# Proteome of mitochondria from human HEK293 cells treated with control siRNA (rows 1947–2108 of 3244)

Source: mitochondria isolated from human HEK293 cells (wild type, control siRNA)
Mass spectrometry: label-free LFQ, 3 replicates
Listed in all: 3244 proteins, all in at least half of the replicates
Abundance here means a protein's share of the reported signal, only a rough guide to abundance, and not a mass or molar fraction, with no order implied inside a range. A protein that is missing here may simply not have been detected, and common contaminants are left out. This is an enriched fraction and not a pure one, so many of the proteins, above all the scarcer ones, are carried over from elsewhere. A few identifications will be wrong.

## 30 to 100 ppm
{"Gene name": "ABCB6", "Name": "ATP-binding cassette sub-family B member 6", "Annotated in": "cell membrane and mitochondrion"}
{"Gene name": "ACOT8", "Name": "Acyl-coenzyme A thioesterase 8", "Annotated in": "peroxisome"}
{"Gene name": "ACP1", "Name": "Low molecular weight phosphotyrosine protein phosphatase", "Annotated in": "cytoplasm"}
{"Gene name": "ACSS3", "Name": "Acyl-CoA synthetase short-chain family member 3, mitochondrial", "Annotated in": "mitochondrion"}
{"Gene name": "ADD3", "Name": "Gamma-adducin", "Annotated in": "cytoplasm and cytoskeleton"}
{"Gene name": "ADGRE5", "Name": "Adhesion G protein-coupled receptor E5", "Annotated in": "cell membrane and secreted"}
{"Gene name": "AHCYL2", "Name": "Adenosylhomocysteinase 3", "Annotated in": "cytoplasm and microsome"}
{"Gene name": "ALG2", "Name": "Alpha-1,3/1,6-mannosyltransferase ALG2", "Annotated in": "endoplasmic reticulum"}
{"Gene name": "ALG8", "Name": "Dolichyl pyrophosphate Glc1Man9GlcNAc2 alpha-1,3-glucosyltransferase", "Annotated in": "endoplasmic reticulum"}
{"Gene name": "ALKBH1", "Name": "Nucleic acid dioxygenase ALKBH1", "Annotated in": "nucleus and mitochondrion"}
{"Gene name": "AP1G1", "Name": "AP-1 complex subunit gamma-1", "Annotated in": "Golgi and cytoplasmic vesicle"}
{"Gene name": "APRT", "Name": "Adenine phosphoribosyltransferase", "Annotated in": "cytoplasm"}
{"Gene name": "ATP2C1", "Name": "Calcium-transporting ATPase type 2C member 1", "Annotated in": "Golgi"}
{"Gene name": "BORCS5", "Name": "BLOC-1-related complex subunit 5", "Annotated in": "lysosome"}
{"Gene name": "BUB3", "Name": "Mitotic checkpoint protein BUB3", "Annotated in": "nucleus and chromosome"}
{"Gene name": "CBX3", "Name": "Chromobox protein homolog 3", "Annotated in": "nucleus"}
{"Gene name": "CCDC152", "Name": "Coiled-coil domain-containing protein 152", "Annotated in": ""}
{"Gene name": "CD320", "Name": "CD320 antigen", "Annotated in": "cell membrane"}
{"Gene name": "CD44", "Name": "CD44 antigen", "Annotated in": "cell membrane and cell projection"}
{"Gene name": "CDC37", "Name": "Hsp90 co-chaperone Cdc37", "Annotated in": "cytoplasm"}
{"Gene name": "CDIPT", "Name": "CDP-diacylglycerol--inositol 3-phosphatidyltransferase", "Annotated in": "endoplasmic reticulum and cell membrane"}
{"Gene name": "CEP164", "Name": "Centrosomal protein of 164 kDa", "Annotated in": "cytoplasm and cytoskeleton"}
{"Gene name": "CNTN1", "Name": "Contactin-1", "Annotated in": "cell membrane"}
{"Gene name": "CORO1B", "Name": "Coronin-1B", "Annotated in": "cytoplasm and cytoskeleton"}
{"Gene name": "COX16", "Name": "Cytochrome c oxidase assembly protein COX16 homolog, mitochondrial", "Annotated in": "mitochondrion"}
{"Gene name": "CPT1A", "Name": "Carnitine O-palmitoyltransferase 1, liver isoform", "Annotated in": "mitochondrion"}
{"Gene name": "CSNK1G3", "Name": "Casein kinase I isoform gamma-3", "Annotated in": "cytoplasm"}
{"Gene name": "DAZAP1", "Name": "DAZ-associated protein 1", "Annotated in": "cytoplasm and nucleus"}
{"Gene name": "DBNL", "Name": "Drebrin-like protein", "Annotated in": "cytoplasm and cytoskeleton"}
{"Gene name": "DIP2B", "Name": "Disco-interacting protein 2 homolog B", "Annotated in": "cell projection and dendrite"}
{"Gene name": "DIPK2A", "Name": "Divergent protein kinase domain 2A", "Annotated in": "cytoplasmic vesicle and copi-coated vesicle"}
{"Gene name": "DNAJB12", "Name": "DnaJ homolog subfamily B member 12", "Annotated in": "endoplasmic reticulum and nucleus"}
{"Gene name": "DNAJC7", "Name": "DnaJ homolog subfamily C member 7", "Annotated in": "cytoplasm and nucleus"}
{"Gene name": "DOCK11", "Name": "Dedicator of cytokinesis protein 11", "Annotated in": ""}
{"Gene name": "DVL2", "Name": "Segment polarity protein dishevelled homolog DVL-2", "Annotated in": "cell membrane and cytoplasm"}
{"Gene name": "DYNC1LI2", "Name": "Cytoplasmic dynein 1 light intermediate chain 2", "Annotated in": "cytoplasm and cytoskeleton"}
{"Gene name": "EEF1E1", "Name": "Eukaryotic translation elongation factor 1 epsilon-1", "Annotated in": "cytoplasm and cytosol"}
{"Gene name": "ENTR1", "Name": "Endosome-associated-trafficking regulator 1", "Annotated in": "cytoplasm and early endosome"}
{"Gene name": "ERGIC3", "Name": "Endoplasmic reticulum-Golgi intermediate compartment protein 3", "Annotated in": "endoplasmic reticulum and Golgi"}
{"Gene name": "ERLEC1", "Name": "Endoplasmic reticulum lectin 1", "Annotated in": "endoplasmic reticulum"}
{"Gene name": "ERO1B", "Name": "ERO1-like protein beta", "Annotated in": "endoplasmic reticulum"}
{"Gene name": "EWSR1", "Name": "RNA-binding protein EWS", "Annotated in": "nucleus and cytoplasm"}
{"Gene name": "FAS", "Name": "Tumor necrosis factor receptor superfamily member 6", "Annotated in": "cell membrane and membrane raft"}
{"Gene name": "FDPS", "Name": "Farnesyl pyrophosphate synthase", "Annotated in": "cytoplasm"}
{"Gene name": "GALNT3", "Name": "Polypeptide N-acetylgalactosaminyltransferase 3", "Annotated in": "Golgi"}
{"Gene name": "GBA1", "Name": "Lysosomal acid glucosylceramidase", "Annotated in": "lysosome"}
{"Gene name": "GLRX3", "Name": "Glutaredoxin-3", "Annotated in": "cytoplasm and cytosol"}
{"Gene name": "GNG10/DNAJC25", "Name": "Guanine nucleotide-binding protein G(I)/G(S)/G(O) subunit gamma-10", "Annotated in": "cell membrane"}
{"Gene name": "GOLM2", "Name": "Protein GOLM2", "Annotated in": "membrane"}
{"Gene name": "GSK3A", "Name": "Glycogen synthase kinase-3 alpha", "Annotated in": ""}
{"Gene name": "GTPBP8", "Name": "GTP-binding protein 8", "Annotated in": ""}
{"Gene name": "GYS1", "Name": "Glycogen [starch] synthase, muscle", "Annotated in": ""}
{"Gene name": "HDDC2", "Name": "5'-deoxynucleotidase HDDC2", "Annotated in": ""}
{"Gene name": "HIP1R", "Name": "Huntingtin-interacting protein 1-related protein", "Annotated in": "cytoplasm and perinuclear region"}
{"Gene name": "HTD2", "Name": "Hydroxyacyl-thioester dehydratase type 2, mitochondrial", "Annotated in": "mitochondrion"}
{"Gene name": "ILK", "Name": "Scaffold protein ILK", "Annotated in": "cell junction and focal adhesion"}
{"Gene name": "INSR", "Name": "Insulin receptor", "Annotated in": "cell membrane and late endosome"}
{"Gene name": "ITSN1", "Name": "Intersectin-1", "Annotated in": "endomembrane system and synapse"}
{"Gene name": "JPH1", "Name": "Junctophilin-1", "Annotated in": "cell membrane and endoplasmic reticulum"}
{"Gene name": "KDSR", "Name": "3-ketodihydrosphingosine reductase", "Annotated in": "endoplasmic reticulum"}
{"Gene name": "LASP1", "Name": "LIM and SH3 domain protein 1", "Annotated in": "cytoplasm and cell cortex"}
{"Gene name": "LCLAT1", "Name": "Lysocardiolipin acyltransferase 1", "Annotated in": "endoplasmic reticulum"}
{"Gene name": "LGALS3", "Name": "Galectin-3", "Annotated in": "cytoplasm and nucleus"}
{"Gene name": "LIMS1", "Name": "LIM and senescent cell antigen-like-containing domain protein 1", "Annotated in": "cell junction and focal adhesion"}
{"Gene name": "LMAN2L", "Name": "VIP36-like protein", "Annotated in": "endoplasmic reticulum and Golgi"}
{"Gene name": "LYRM2", "Name": "LYR motif-containing protein 2", "Annotated in": "mitochondrion"}
{"Gene name": "METAP2", "Name": "Methionine aminopeptidase 2", "Annotated in": "cytoplasm"}
{"Gene name": "MGAT2", "Name": "Alpha-1,6-mannosyl-glycoprotein 2-beta-N-acetylglucosaminyltransferase", "Annotated in": "Golgi"}
{"Gene name": "MIEF1", "Name": "Mitochondrial dynamics protein MIEF1", "Annotated in": "mitochondrion"}
{"Gene name": "MOB1A/MOB1B", "Name": "MOB kinase activator 1A", "Annotated in": ""}
{"Gene name": "MPDU1", "Name": "Mannose-P-dolichol utilization defect 1 protein", "Annotated in": "membrane"}
{"Gene name": "MRPL33", "Name": "Large ribosomal subunit protein bL33m", "Annotated in": "mitochondrion"}
{"Gene name": "MTARC2", "Name": "Mitochondrial amidoxime reducing component 2", "Annotated in": "mitochondrion and peroxisome"}
{"Gene name": "MTERF2", "Name": "Transcription termination factor 2, mitochondrial", "Annotated in": "mitochondrion"}
{"Gene name": "MTERF3", "Name": "Transcription termination factor 3, mitochondrial", "Annotated in": "mitochondrion"}
{"Gene name": "MTFR1L", "Name": "Mitochondrial fission regulator 1-like", "Annotated in": "mitochondrion"}
{"Gene name": "MYBBP1A", "Name": "Myb-binding protein 1A", "Annotated in": "cytoplasm and nucleus"}
{"Gene name": "MYH14", "Name": "Myosin-14", "Annotated in": ""}
{"Gene name": "MYO18A", "Name": "Unconventional myosin-XVIIIa", "Annotated in": "Golgi and cytoplasm"}
{"Gene name": "NARS1", "Name": "Asparagine--tRNA ligase, cytoplasmic", "Annotated in": "cytoplasm"}
{"Gene name": "NDRG3", "Name": "Protein NDRG3", "Annotated in": ""}
{"Gene name": "NDUFAF5", "Name": "Arginine-hydroxylase NDUFAF5, mitochondrial", "Annotated in": "mitochondrion"}
{"Gene name": "NDUFAF6", "Name": "NADH dehydrogenase (ubiquinone) complex I, assembly factor 6", "Annotated in": "mitochondrion and cytoplasm"}
{"Gene name": "NSFL1C", "Name": "NSFL1 cofactor p47", "Annotated in": "nucleus and Golgi"}
{"Gene name": "NUDT5", "Name": "ADP-sugar pyrophosphatase", "Annotated in": "nucleus"}
{"Gene name": "NUP85", "Name": "Nuclear pore complex protein Nup85", "Annotated in": "nucleus and nuclear pore complex"}
{"Gene name": "OLA1", "Name": "Obg-like ATPase 1", "Annotated in": "cytoplasm and nucleus"}
{"Gene name": "OTUB1", "Name": "Ubiquitin thioesterase OTUB1", "Annotated in": "cytoplasm"}
{"Gene name": "P3H4", "Name": "Endoplasmic reticulum protein SC65", "Annotated in": "endoplasmic reticulum"}
{"Gene name": "PCNP", "Name": "PEST proteolytic signal-containing nuclear protein", "Annotated in": "nucleus"}
{"Gene name": "PDLIM5", "Name": "PDZ and LIM domain protein 5", "Annotated in": "postsynaptic density and presynapse"}
{"Gene name": "PDP1", "Name": "[Pyruvate dehydrogenase [acetyl-transferring]]-phosphatase 1, mitochondrial", "Annotated in": "mitochondrion"}
{"Gene name": "PDSS2", "Name": "All trans-polyprenyl-diphosphate synthase PDSS2", "Annotated in": "mitochondrion"}
{"Gene name": "PEX3", "Name": "Peroxisomal biogenesis factor 3", "Annotated in": "peroxisome"}
{"Gene name": "PIGS", "Name": "GPI-anchor transamidase component PIGS", "Annotated in": "endoplasmic reticulum"}
{"Gene name": "PIK3R1", "Name": "Phosphatidylinositol 3-kinase regulatory subunit alpha", "Annotated in": ""}
{"Gene name": "PITPNB", "Name": "Phosphatidylinositol transfer protein beta isoform", "Annotated in": "Golgi and endoplasmic reticulum"}
{"Gene name": "PLPBP", "Name": "Pyridoxal phosphate homeostasis protein", "Annotated in": ""}
{"Gene name": "PNKD", "Name": "Probable thioesterase PNKD", "Annotated in": "cell membrane and mitochondrion"}
{"Gene name": "PNPLA6", "Name": "Patatin-like phospholipase domain-containing protein 6", "Annotated in": "endoplasmic reticulum"}
{"Gene name": "PPP1R9A", "Name": "Neurabin-1", "Annotated in": "cytoplasm and cytoskeleton"}
{"Gene name": "PRC1", "Name": "Protein regulator of cytokinesis 1", "Annotated in": "nucleus and cytoplasm"}
{"Gene name": "PRMT5", "Name": "Protein arginine N-methyltransferase 5", "Annotated in": "cytoplasm and nucleus"}
{"Gene name": "PSMA2", "Name": "Proteasome subunit alpha type-2", "Annotated in": "cytoplasm and nucleus"}
{"Gene name": "PSMB5", "Name": "Proteasome subunit beta type-5", "Annotated in": "cytoplasm and nucleus"}
{"Gene name": "PSMD2", "Name": "26S proteasome non-ATPase regulatory subunit 2", "Annotated in": ""}
{"Gene name": "PSMD6", "Name": "26S proteasome non-ATPase regulatory subunit 6", "Annotated in": ""}
{"Gene name": "PTGR3", "Name": "Prostaglandin reductase 3", "Annotated in": "peroxisome"}
{"Gene name": "PTRHD1", "Name": "Putative peptidyl-tRNA hydrolase PTRHD1", "Annotated in": ""}
{"Gene name": "PXDN", "Name": "Peroxidasin homolog", "Annotated in": "secreted and extracellular space"}
{"Gene name": "RAB31", "Name": "Ras-related protein Rab-31", "Annotated in": "Golgi and early endosome"}
{"Gene name": "RABAC1", "Name": "Prenylated Rab acceptor protein 1", "Annotated in": "cell membrane and cytoplasm"}
{"Gene name": "RMC1", "Name": "Regulator of MON1-CCZ1 complex", "Annotated in": "lysosome and late endosome membrane"}
{"Gene name": "RNF167", "Name": "E3 ubiquitin-protein ligase RNF167", "Annotated in": "lysosome and endosome membrane"}
{"Gene name": "RPUSD4", "Name": "Pseudouridylate synthase RPUSD4, mitochondrial", "Annotated in": "mitochondrion and nucleus"}
{"Gene name": "SDHAF4", "Name": "Succinate dehydrogenase assembly factor 4, mitochondrial", "Annotated in": "mitochondrion"}
{"Gene name": "SF3B1", "Name": "Splicing factor 3B subunit 1", "Annotated in": "nucleus"}
{"Gene name": "SIAE", "Name": "Sialate O-acetylesterase", "Annotated in": "lysosome and cytoplasm"}
{"Gene name": "SLC1A4", "Name": "Neutral amino acid transporter A", "Annotated in": "membrane and melanosome"}
{"Gene name": "SLC25A17", "Name": "Peroxisomal membrane protein PMP34", "Annotated in": "cytoplasm and peroxisome"}
{"Gene name": "SLC25A32", "Name": "Solute carrier family 25 member 32", "Annotated in": "mitochondrion"}
{"Gene name": "SLC25A38", "Name": "Mitochondrial glycine transporter", "Annotated in": "mitochondrion"}
{"Gene name": "SLC35F6", "Name": "Solute carrier family 35 member F6", "Annotated in": "mitochondrion and lysosome"}
{"Gene name": "SLC44A1", "Name": "Choline transporter-like protein 1", "Annotated in": "cell membrane and mitochondrion"}
{"Gene name": "SLC7A2", "Name": "Cationic amino acid transporter 2", "Annotated in": "cell membrane"}
{"Gene name": "SMIM20", "Name": "Small integral membrane protein 20", "Annotated in": "mitochondrion and secreted"}
{"Gene name": "SORBS3", "Name": "Vinexin", "Annotated in": "cell junction and cytoplasm"}
{"Gene name": "SORD", "Name": "Sorbitol dehydrogenase", "Annotated in": "mitochondrion and cell projection"}
{"Gene name": "SQSTM1", "Name": "Sequestosome-1", "Annotated in": "cytoplasmic vesicle and autophagosome"}
{"Gene name": "STX17", "Name": "Syntaxin-17", "Annotated in": "endoplasmic reticulum and smooth endoplasmic reticulum membrane"}
{"Gene name": "STX2", "Name": "Syntaxin-2", "Annotated in": "membrane"}
{"Gene name": "STXBP2", "Name": "Syntaxin-binding protein 2", "Annotated in": ""}
{"Gene name": "TALDO1", "Name": "Transaldolase", "Annotated in": "nucleus and cytoplasm"}
{"Gene name": "TIMM10B", "Name": "Mitochondrial import inner membrane translocase subunit Tim10 B", "Annotated in": "mitochondrion"}
{"Gene name": "TMCO1", "Name": "Calcium load-activated calcium channel", "Annotated in": "endoplasmic reticulum and Golgi"}
{"Gene name": "TMEM115", "Name": "Transmembrane protein 115", "Annotated in": "Golgi"}
{"Gene name": "TMEM223", "Name": "Transmembrane protein 223", "Annotated in": "mitochondrion"}
{"Gene name": "TMEM259", "Name": "Membralin", "Annotated in": "endoplasmic reticulum"}
{"Gene name": "TMEM59", "Name": "Transmembrane protein 59", "Annotated in": "late endosome membrane and lysosome"}
{"Gene name": "TMLHE", "Name": "Trimethyllysine dioxygenase, mitochondrial", "Annotated in": "mitochondrion"}
{"Gene name": "TMX4", "Name": "Thioredoxin-related transmembrane protein 4", "Annotated in": "nucleus and endoplasmic reticulum"}
{"Gene name": "TNIK", "Name": "TRAF2 and NCK-interacting protein kinase", "Annotated in": "nucleus and cytoplasm"}
{"Gene name": "TTC13", "Name": "Tetratricopeptide repeat protein 13", "Annotated in": ""}
{"Gene name": "TXNDC17", "Name": "Thioredoxin domain-containing protein 17", "Annotated in": "cytoplasm"}
{"Gene name": "UBQLN1", "Name": "Ubiquilin-1", "Annotated in": "cytoplasm and nucleus"}
{"Gene name": "UNG", "Name": "Uracil-DNA glycosylase", "Annotated in": "mitochondrion and nucleus"}
{"Gene name": "USP30", "Name": "Ubiquitin carboxyl-terminal hydrolase 30", "Annotated in": "mitochondrion"}
{"Gene name": "USP33", "Name": "Ubiquitin carboxyl-terminal hydrolase 33", "Annotated in": "cytoplasm and perinuclear region"}
{"Gene name": "VRK1", "Name": "Serine/threonine-protein kinase VRK1", "Annotated in": "nucleus and cytoplasm"}
{"Gene name": "WASF2", "Name": "Actin-binding protein WASF2", "Annotated in": "cytoplasm and cytoskeleton"}
{"Gene name": "ZW10", "Name": "Centromere/kinetochore protein zw10 homolog", "Annotated in": "cytoplasm and endoplasmic reticulum"}

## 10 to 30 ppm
{"Gene name": "BTF3", "Description": "Transcription factor BTF3", "Annotated in": "cytoplasm and nucleus"}
{"Gene name": "ENDOD1", "Description": "Endonuclease domain-containing 1 protein", "Annotated in": "secreted"}
{"Gene name": "EXOC3", "Description": "Exocyst complex component 3", "Annotated in": "cytoplasm and perinuclear region"}
{"Gene name": "PPTC7", "Description": "Protein phosphatase PTC7 homolog", "Annotated in": "mitochondrion"}
{"Gene name": "PRKACA/PRKACB", "Description": "cAMP-dependent protein kinase catalytic subunit alpha", "Annotated in": "cytoplasm and cell membrane"}
{"Gene name": "SBDS", "Description": "Ribosome maturation protein SBDS", "Annotated in": "cytoplasm and nucleus"}
{"Gene name": "SF3A3", "Description": "Splicing factor 3A subunit 3", "Annotated in": "nucleus"}
{"Gene name": "SUPT16H", "Description": "FACT complex subunit SPT16", "Annotated in": "nucleus and chromosome"}
{"Gene name": "SYPL1", "Description": "Synaptophysin-like protein 1", "Annotated in": "cytoplasmic vesicle membrane and melanosome"}
{"Gene name": "TOMM34", "Description": "Mitochondrial import receptor subunit TOM34", "Annotated in": "cytoplasm and mitochondrion"}
{"Gene name": "TXLNA", "Description": "Alpha-taxilin", "Annotated in": ""}